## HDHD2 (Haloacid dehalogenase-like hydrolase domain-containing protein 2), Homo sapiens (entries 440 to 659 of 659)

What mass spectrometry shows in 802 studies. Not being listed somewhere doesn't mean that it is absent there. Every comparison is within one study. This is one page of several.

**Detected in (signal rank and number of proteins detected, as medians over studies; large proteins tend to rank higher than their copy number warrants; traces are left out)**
proximal tubular epithelial cells: no. 3500 of 6400 (1 study)
Hep3B2.1-7 cells: no. 3600 of 6600 (1 study)
MCF10A cells: no. 3800 of 7300 (4 studies, 3400 to 4900)
HEK293 cells: no. 3700 of 7000 (31 studies, middle half 2600 to 4400)
cholangiocytes: no. 3800 of 7500 (1 study)
iPSC-derived astrocytes: no. 3600 of 6800 (4 studies, 2200 to 4400)
cervical squamous cell carcinoma cells: no. 3500 of 6300 (1 study)
low-grade serous ovarian carcinoma cell lines: no. 3300 of 5500 (1 study)
H441 cells: no. 3900 of 7700 (2 studies, 3100 to 4700)
AsPC-1 cells: no. 3300 of 5300 (2 studies, 1900 to 4600)
Calu-3 cells (Homo sapiens with Severe acute respiratory syndrome coronavirus 2): no. 3900 of 7400 (3 studies, 2200 to 4300)
giant cell tumor of bone cells: no. 3800 of 7000 (1 study)
A431 cells: no. 4000 of 7900 (3 studies, 3100 to 5000)
HCT-15 cells: no. 3500 of 5900 (2 studies, 2900 to 4000)
HAP1 cells: no. 3800 of 7100 (8 studies, middle half 3400 to 4200)
THP-1 cells (Homo sapiens with Semliki Forest virus): no. 3200 of 4900 (1 study)
HCT116 cells: no. 3700 of 6500 (12 studies, middle half 3200 to 4300)
astrocytes (Homo sapiens with Human immunodeficiency virus 1 with Severe acute respiratory syndrome coronavirus 2): no. 3400 of 5600 (1 study)
colon goblet cells: no. 3800 of 6800 (1 study)
mammary epithelial and breast cancer cell lines: no. 3000 of 4300 (1 study)
GAMG cells: no. 3700 of 6600 (1 study)
HPAF-II cells: no. 3200 of 4900 (1 study)
MRC-5 cells: no. 3600 of 5900 (1 study)
Capan-2 cells: no. 3300 of 4900 (1 study)
blastocyst: no. 3500 of 5800 (1 study)
OVSAHO cells: no. 3300 of 5000 (1 study)
trophectoderm-like cells: no. 4300 of 8600 (1 study)
MRC-5 cells (Homo sapiens with Simian adenovirus Y25 with Severe acute respiratory syndrome coronavirus 2): no. 3600 of 5900 (1 study)
embryoid bodies: no. 4000 of 7200 (1 study)
osteoblasts: no. 3900 of 7100 (1 study)
dermal microvascular endothelial cells: no. 3800 of 6700 (2 studies, 3700 to 4000)
JHOC-5 cells: no. 3400 of 5100 (1 study)
cancer cell lines: no. 3800 of 6600 (1 study)
HT-1080 cells: no. 3900 of 6900 (2 studies, 3100 to 4700)
RC-K8 cells: no. 4200 of 7800 (1 study)
colorectal adenoma: no. 3400 of 5200 (2 studies, 3200 to 3600)
A549 cells: no. 4100 of 7500 (10 studies, middle half 3700 to 4400)
fibroblasts (Homo sapiens with human cytomegalovirus): no. 3900 of 6600 (1 study)
SK-MEL-2 cells: no. 3900 of 6600 (1 study)
SW620 cells: no. 4100 of 7300 (2 studies, 3700 to 4500)
vertebra bone marrow: no. 3500 of 5400 (1 study)
SaOS-2 cells: no. 4000 of 7000 (1 study)
luminal progenitor cells: no. 3700 of 5800 (1 study)
PANC-1 cells: no. 4400 of 8200 (2 studies, 4000 to 4700)
cultured cancer cells: no. 4400 of 8300 (1 study)
EGI-1 cells: no. 3700 of 5800 (1 study)
osteosarcoma cells: no. 4100 of 7100 (1 study)
MD55A3 cells: no. 4300 of 7700 (1 study)
ARPE-19 cells: no. 4000 of 6600 (2 studies, 2600 to 5400)
MEL202 R625G-DEG cells: no. 4400 of 7900 (1 study)
SW480 cells: no. 4600 of 8500 (3 studies, 3600 to 5700)
DKFZ-BT40 cells: no. 3800 of 5600 (1 study)
induced hepatocytes: no. 3800 of 5900 (1 study)
colon organoids: no. 4300 of 7500 (1 study)
JJN-3 cells: no. 4600 of 8400 (1 study)
MDA-MB-468 cells: no. 4200 of 6700 (3 studies, 3700 to 6300)
PC-3 cells: no. 4300 of 7200 (4 studies, 3700 to 5600)
head and neck squamous cell carcinoma tumor: no. 4900 of 9200 (1 study)
SNU-C5 cells: no. 4600 of 8000 (1 study)
EA.hy926 cells: no. 4600 of 7900 (2 studies, 3000 to 6100)
SK-BR-3 cells: no. 3800 of 5600 (1 study)
SNU-C5 cells (Homo sapiens with Escherichia coli): no. 4900 of 9100 (1 study)
NCI-H2030 cells: no. 4100 of 6200 (1 study)
synovial membrane: no. 4400 of 7000 (1 study)
LM2 cells: no. 4400 of 7100 (1 study)
DKFZ-BT66 cells: no. 4000 of 5700 (1 study)
SNU-423 cells: no. 4300 of 6600 (1 study)
fibroblasts: no. 4600 of 7300 (3 studies, 3700 to 5200)
HFFF-TERT fibroblasts (Homo sapiens with Human betaherpesvirus 5): no. 4700 of 7800 (1 study)
KM12C cells: no. 4400 of 6800 (1 study)
A549 cells (Homo sapiens with Simian adenovirus Y25 with Severe acute respiratory syndrome coronavirus 2): no. 4300 of 6400 (1 study)
OVCAR-8 cells: no. 4200 of 6000 (1 study)
NCI-H929 cells: no. 5000 of 8500 (1 study)
RCC4 cells: no. 4300 of 6300 (1 study)
NCI-H1568 cells: no. 4600 of 7200 (1 study)
renal proximal tubular epithelial cells: no. 4700 of 7500 (1 study)
OCI-Ly1 cells: no. 4900 of 7900 (1 study)
HFFF-TERT fibroblasts: no. 4500 of 6900 (2 studies, 3800 to 5300)
renal proximal tubular epithelial cells (Homo sapiens with BK polyomavirus): no. 4700 of 7500 (1 study)
KM12SM cells: no. 4500 of 6700 (1 study)
LS1034 cells: no. 4900 of 7900 (1 study)
BLM cells: no. 4800 of 7700 (1 study)
placenta barrier model: no. 4800 of 7000 (1 study)
MDA-MB-231 cells: no. 4900 of 7300 (8 studies, middle half 4000 to 5200)
MCF7 and T47D cells: no. 5000 of 7400 (1 study)
foreskin fibroblasts: no. 5500 of 9000 (1 study)
OV81.2 cells: no. 5000 of 7200 (1 study)
urothelial cells (Homo sapiens with BK polyomavirus): no. 5200 of 7500 (1 study)
urothelial cells: no. 5200 of 7500 (1 study)
NCI-H1975 cells: no. 5500 of 7900 (1 study)
Flp-In T-REx 293 cells: no. 5700 of 8300 (1 study)
NCI-H660 cells: no. 6300 of 9500 (1 study)
1321N1 cells: no. 6900 of 11000 (1 study)

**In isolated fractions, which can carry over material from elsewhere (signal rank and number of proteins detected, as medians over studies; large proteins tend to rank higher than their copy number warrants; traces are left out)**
retina, lysis buffer extract: no. 580 of 4400 (1 study)
glioblastoma cells, culture medium: no. 590 of 2300 (1 study)
hippocampus, lysis buffer extract: no. 810 of 4300 (1 study)
platelets, secretome: no. 570 of 1900 (1 study)
white matter, extracellular vesicles: no. 840 of 3500 (1 study)
brain white matter, myelin: no. 1100 of 4600 (1 study)
retina, RIPA buffer extract: no. 1100 of 4600 (1 study)
angular gyrus, sarkosyl-insoluble fraction: no. 1100 of 4000 (1 study)
SW480 cells, culture medium: no. 1300 of 5100 (1 study)
spinal cord, synaptoneurosomes: no. 1400 of 5500 (1 study)
LS1034 cells, culture medium: no. 1400 of 5700 (1 study)
fibroblasts, cytosol (Homo sapiens with Murine respirovirus): no. 1700 of 5900 (1 study)
fibroblasts, cytosol: no. 1800 of 6100 (1 study)

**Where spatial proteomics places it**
cytosol: U2OS cells, SGBS adipocytes, SGBS preadipocytes, A549 cells

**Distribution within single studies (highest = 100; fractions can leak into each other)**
haematopoietic and lymphoid cancer cell lines 100, autonomic ganglia cancer cell lines 64, prostate cancer cell lines 63, large intestine cancer cell lines 59, down to upper aerodigestive tract cancer cell lines 25
HCC38 cells 100, T47D cells 59, CAL-51 cells 57, HCC1143 cells 48, down to SUM149PT cells 33
MDA-MB-453 cells 100, SUM185PE cells 94, BT-549 cells 50, MDA-MB-231 cells 45, down to HCC1937 cells 37
embryoid bodies 100, embryonic stem cells 62, foreskin fibroblasts 53
MM1 cells 100, ME-1 cells 50, RS4;11 cells 45, OCI-AML3 cells 37, down to PLB-985 cells 13
A375 cells 100, SK-MEL-3 cells 80, SK-MEL-1 cells 68, G-361 cells 67, down to SH-4 cells 46
COG-LL-394h cells 100, MHH-CALL-2 cells 59, NALM-16 cells 54, COG-LL-355h cells 49, down to MHH-CALL-3 cells 18
COR-L24 cells 100, TT cells 34, KYSE-270 cells 3, SU.86.86 cells 1
SK-N-AS cells 100, Jurkat cells 95, HEK293T cells 45, CAL-33 cells 27
HepG2 cells 100, HuH-6 cells 99, SNU-182 cells 87, Hep3B cells 69, down to SNU-387 cells 30
SK-MEL-2 cells 100, K562 cells 75, Jurkat cells 74, A431 cells 60, down to SK-MEL-147 cells 18
Jurkat cells 100, LNCaP cells 92, K562 cells 56, HEK293 cells 53, down to MCF7 cells 11
HepG2 cells 100, Huh-6 cells 99, SNU-182 cells 87, Hep3B cells 69, down to PH5CM-LTb1 cells 22
gastric tumor tissue immune cells 100, gastric tumor stroma 70, gastric tumor tissue 39
fractions of neural stem cells: cytosol 100, whole 91, nucleus 26
K562 cells 100, NOMO-1 cells 91, MOLM-16 cells 45

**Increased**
human 22Rv1 prostate cancer cells vs human RWPE-1 benign prostate epithelial cells | 22Rv1 prostate cancer cells vs benign RWPE-1 cells, both in MEM | 7.6x (n=3)
human A549 lung carcinoma cells | PRDX6 knockdown vs control siRNA, both with 4 Gy ionizing radiation | 1.8x (n=3)
human Calu-3 cells | SARS-CoV-2 infection (24 h) vs mock | 1.7x (n=3)
cortical neurons differentiated from human induced pluripotent stem cells vs neural progenitor cells differentiated from human induced pluripotent stem cells | neurons vs neural progenitor cells | 3x (n=6)
10-week cortical organoids differentiated from human induced pluripotent stem cells vs human induced pluripotent stem cells (UCLiOO017-A-1 line) | cortical organoids (IDMA medium) vs undifferentiated iPSCs | 2.1x (n=3)
human neural stem cells differentiated in culture for 14 days vs human neural stem cells in culture | 14 days of differentiation (PBS) vs undifferentiated | 1.6x (n=3)
embryoid bodies differentiated from human hi12 iPSCs vs human hi12 induced pluripotent stem cells | embryoid bodies vs iPSCs | 1.5x (n=3)
embryoid bodies differentiated from human H9 embryonic stem cells vs human H9 embryonic stem cells | embryoid body differentiation vs undifferentiated stem cells | 1.6x (n=3)
human HCT116 colorectal cancer cells | BRG1 knockout after 8 months vs early time point | 1.4x (n=2)
human HEK293 cells | ATP5F1B knockout vs wild type | 1.6x (n=3)
human HT-1080 cells | PSTK knockout vs wild type | 2.5x (n=5)
human HT29 colorectal cancer cells | PHD2 and GSTP1 double knockout vs control | 1.6x (n=3)
human Huh7.5 hepatoma cells transduced with lentivirus | dengue virus 2 infection vs mock, in empty-vector control cells | 1.6x (n=5)
human imBMEP-A immortalized bone marrow erythroid progenitor cells | day 7 vs day 0 of differentiation | 2.3x (n=8)
proliferative early-passage human IMR90 lung fibroblasts | serum starvation (0.01% FBS, 1 day) vs complete medium | 1.5x (n=3)
H9 human embryonic stem cells differentiating into induced neurons by NGN2 induction | day 4 vs day 0 of neuronal differentiation | 1.5x (n=2)
H9 human embryonic stem cells differentiating into induced neurons by NGN2 induction | day 6 vs day 0 of neuronal differentiation | 1.8x (n=2)
H9 human embryonic stem cells differentiating into induced neurons by NGN2 induction | day 8 vs day 0 of neuronal differentiation | 2.4x (n=2)
H9 human embryonic stem cells differentiating into induced neurons by NGN2 induction | day 10 vs day 0 of neuronal differentiation | 2.5x (n=2)
H9 human embryonic stem cells differentiating into induced neurons by NGN2 induction | day 12 vs day 0 of neuronal differentiation | 2.5x (n=2)
human iPSC-derived NGN2-induced glial-free excitatory neurons (igNeurons) differentiated from iPSCs | 9 days of differentiation vs undifferentiated iPSCs | 2.1x (n=3)
human iPSC-derived NGN2-induced glial-free excitatory neurons (igNeurons) differentiated from iPSCs | day 40 neurons vs undifferentiated iPSCs | 1.9x (n=3)
human iPSC-derived cells carrying doxycycline-inducible NGN2, cultured feeder-free | day 7 of neuronal induction vs undifferentiated iPSCs | 2.7x (n=3)
human iPSC-derived cells carrying doxycycline-inducible NGN2, cultured feeder-free | day 14 of neuronal induction vs undifferentiated iPSCs | 2.2x (n=3)
human KOLF2.1J iPSCs differentiated into neurons in culture | day 7 of neuronal differentiation vs undifferentiated iPSCs | 1.8x (n=5)
human KOLF2.1J iPSCs differentiated into neurons in culture | day 10 of neuronal differentiation vs undifferentiated iPSCs | 3.1x (n=5)
human KOLF2.1J iPSCs differentiated into neurons in culture | day 14 of neuronal differentiation vs undifferentiated iPSCs | 3.8x (n=5)
human KOLF2.1J iPSCs differentiated into neurons in culture | day 21 of neuronal differentiation vs undifferentiated iPSCs | 3.8x (n=5)
human KOLF2.1J iPSCs differentiated into neurons in culture | day 28 of neuronal differentiation vs undifferentiated iPSCs | 3.7x (n=5)
human K562 cells with SNORD98 gene inactivated | PMA vs untreated, in SNORD98-inactivated cells | 1.5x (n=4)
human LNCaP prostate cancer cells vs human RWPE-1 benign prostate epithelial cells | LNCaP prostate cancer cells vs benign RWPE-1 cells, both in MEM | 7.8x (n=3)
human LUHMES cells differentiated towards neurons in culture | day 15 of differentiation vs day 0, wild type | 2.5x (n=3)
human MCF7 breast cancer cells | STARD7 shRNA knockdown vs control shRNA | 1.9x (n=3)
human MDA-MB-231 breast cancer cells | palbociclib (7 days) vs DMSO, in serum-containing medium | 2.1x (n=2)
human MDA-MB-231 breast cancer cells | palbociclib (7 days) vs DMSO, serum-free medium for the last 24 h | 2.1x (n=3)
human MOLM-14 acute myeloid leukemia cells | 100 nM crenolanib vs DMSO control | 1.5x (n=3)
human MOLM-14 acute myeloid leukemia cells | crenolanib plus HPI-1 combination vs DMSO control | 1.4x (n=3)
human PC3 prostate cancer cells vs human RWPE-1 benign prostate epithelial cells | PC3 prostate cancer cells vs benign RWPE-1 cells, both in MEM | 2x (n=3)
human RD embryonal rhabdomyosarcoma cells | STAU1 knockdown vs control | 1.5x (n=3)
human ReNcell neural stem cells differentiated into neurons | day 3 vs day 0 of neuronal induction, 2D culture | 1.7x (n=2)
human ReNcell neural stem cells differentiated into neurons | day 8 vs day 0 of neuronal induction, 2D culture | 2.3x (n=2)
human ReNcell neural stem cells differentiated into neurons | day 18 vs day 0 of neuronal induction, 2D culture | 2.9x (n=2)
human SH-SY5Y neuroblastoma cells | differentiation for 10 days vs undifferentiated, wild type | 1.5x (n=3)
human pluripotent stem cells differentiating into cerebral organoids | 8 days vs 0 min of differentiation | 1.3x (n=4)
human SUM159 breast cancer cells | MZ1-resistant vs parental | 1.5x (n=4)
laser-microdissected grey matter of temporal cortex from human post-mortem brain | semantic dementia vs non-demented controls | 1.9x (n=22)
post-mortem middle temporal lobe grey matter from human donors | early-onset Alzheimer's disease vs age-matched cognitively unimpaired younger controls | 2x (n=11)
culture supernatant of human THP-1 cells | TNF plus cycloheximide (24 h) vs before treatment | 2.4x (n=4)
human WaGa Merkel cell carcinoma cells | TA shRNA knockdown vs wild type (10 days) | 1.5x (n=3)

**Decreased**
primary B cells isolated from human peripheral blood and cultured | EBV infection (2 days) vs uninfected | 1.7x (n=3)
primary B cells isolated from human peripheral blood and cultured | EBV infection (4 days) vs uninfected | 4.1x (n=3)
primary B cells isolated from human peripheral blood and cultured | EBV infection (7 days) vs uninfected | 4.8x (n=3)
primary B cells isolated from human peripheral blood and cultured | EBV infection (14 days) vs uninfected | 4.6x (n=3)
primary B cells isolated from human peripheral blood and cultured | EBV infection (28 days) vs uninfected | 5x (n=3)
chondrocytes freshly isolated from knee cartilage of people with osteoarthritis | high-grade (degraded) vs low-grade (intact) cartilage from the same patients | 1.3x (n=68)
primary chronic lymphocytic leukemia B cells from peripheral blood of patients, cultured ex vivo | 96 h after BCR stimulation vs before stimulation | 1.9x (n=6)
colon tissue from colorectal cancer patients | colorectal cancer tumor vs adjacent normal tissue | 1.5x (n=45)
microdissected parenchymal regions of pancreas from pancreatic ductal adenocarcinoma patients | neoplastic parenchyma vs histologically healthy acinar parenchyma | 6.9x (n=9)
laser-microdissected inner epidermis (excluding stratum corneum) of human skin biopsies | lesional psoriasis skin vs healthy control skin | 1.7x (n=8)
human induced pluripotent stem cells differentiated into keratinocytes in culture | passage 0 vs day 17 of differentiation | 1.5x (n=5)
human Ff-I01 iPSCs differentiated into hepatocyte-like cells in 2D culture | day 9 of differentiation vs day 0 iPSCs | 1.5x (n=3)
human Ff-I01 iPSCs differentiated into hepatocyte-like cells in 2D culture | day 13 of differentiation vs day 0 iPSCs | 1.8x (n=3)
human Ff-I01 iPSCs differentiated into hepatocyte-like cells in 2D culture | day 17 of differentiation vs day 0 iPSCs | 3.6x (n=2)
culture medium of human kidney PDGFRβ+ mesenchymal cells | TGF-β1 (96 h) vs untreated | 1.7x (n=3)
formalin-fixed paraffin-embedded liver tissue from patients with hepatocellular carcinoma | lymphocyte-rich hepatocellular carcinoma vs adjacent normal tissue | 1.7x (n=13)
human MEG-01 megakaryoblastic cells | wild-type FLI1 overexpression vs empty vector | 1.6x (n=4)
formalin-fixed paraffin-embedded pancreas tissue from people | acinar cell carcinoma vs normal | 2.1x (n=9)
formalin-fixed paraffin-embedded pancreas tissue from people | pancreatoblastoma vs normal | 1.7x (n=9)
formalin-fixed paraffin-embedded pancreas tissue from people | pancreatic ductal adenocarcinoma vs normal | 1.9x (n=9)
laser-microdissected cells from formalin-fixed prostate tissue of a patient with signet ring cell carcinoma | signet ring carcinoma cells vs non-cancerous epithelial cells | 1.9x (n=3)
human PSN1 pancreatic cancer cells | JNJ-64619178 plus indisulam (96 h) vs DMSO | 3.5x (n=8)
human induced pluripotent stem cell-derived retinal pigment epithelium monolayers | 48 h after enzymatic dissociation vs undissociated monolayer | 1.3x (n=3)
human SH-SY5Y neuroblastoma cells | differentiated vs undifferentiated, wild type | 1.6x (n=3)
human SH-SY5Y neuroblastoma cells | retinoic acid in 10% FBS for 6 days vs undifferentiated | 1.5x (n=3)
human SKOV3-IP1 ovarian cancer cells | 500 nM decitabine vs untreated | 3.5x (n=3)
formalin-fixed paraffin-embedded testis biopsies from men with azoospermia | Sertoli cell only syndrome vs obstructive azoospermia with normal spermatogenesis | 1.8x (n=9)
human THP-1 cells | Semliki Forest virus infection vs mock | 1.6x (n=4)

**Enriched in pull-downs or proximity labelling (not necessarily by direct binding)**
StcE E447D mucin pull-downs from human Capan-2 pancreatic cancer cell lysate vs human Capan-2 pancreatic cancer cell lysate | StcE E447D pull-down vs unenriched lysate | 15x (n=3)

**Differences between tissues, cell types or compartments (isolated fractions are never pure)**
extracellular vesicles isolated by density gradient from postmortem brain tissue of individuals with Alzheimer's disease | density fraction 4 (endo-lysosomal-enriched EVs) vs fraction 1 (plasma membrane-enriched EVs) | 2.2x lower (n=8)
extracellular vesicles isolated by density gradient from postmortem brain tissue of individuals with Alzheimer's disease | density fraction 7 (mitochondria-enriched EVs) vs fraction 4 (endo-lysosomal-enriched EVs) | 1.7x lower (n=8)
extracellular vesicles isolated by density gradient from postmortem brain tissue of individuals with Alzheimer's disease | density fraction 8 vs fraction 1 | 2.7x lower (n=5)
Homo sapiens CD4+ T cells | nucleus vs cytosol, resting cells | 4.9x lower (n=3)
Homo sapiens CD4+ T cells | membrane/organelle fraction vs cytosol, resting cells | 3.3x lower (n=3)
cortical brain tissue of healthy adult humans | isolated cerebral vessels vs bulk cortical tissue | 4.7x lower (n=4)
conditioned medium of human DiFi colorectal cancer cells | supermeres vs extracellular vesicle pellet, 3D culture | 4.3x higher (n=3)
Homo sapiens | immortalized HCMEC/D3 cells vs primary HBMVEC | 1.8x higher (n=3)
Homo sapiens | HCT116 vs HCT15 cells, both with BSA vehicle | 1.6x lower (n=6)
Homo sapiens HEK293F cells | nuclear fraction vs cytoplasmic fraction | quantified only in cytoplasm input (n=4)
Homo sapiens | HepG2 cells vs PH5CH hepatocytes | 2.4x higher (n=3)
Homo sapiens | hiPS cells vs HEK293 cells, both carrying inducible KRAB-dCas9 | 3.8x higher (n=3)
Homo sapiens | liver sinusoidal endothelial cells vs hepatocytes | 3.8x lower (n=3)
Homo sapiens | low-density vs normal-density neutrophils, both from G-CSF-treated donors | 9.3x lower (n=6)
human neural stem cells | nucleus vs whole cell input | 3.1x lower (n=4)
human neural stem cells | nucleus vs cytosol | 3.5x lower (n=4)
Homo sapiens | ductal organoids vs exocrine tissue | 2.4x lower (n=2)
Homo sapiens | PC3 vs 22RV1 cells, both vehicle controls in full medium | 2.9x lower (n=2)
laser-microdissected formalin-fixed post-mortem human brain tissue | white matter vs cortex in control brain | 1.8x higher (n=3)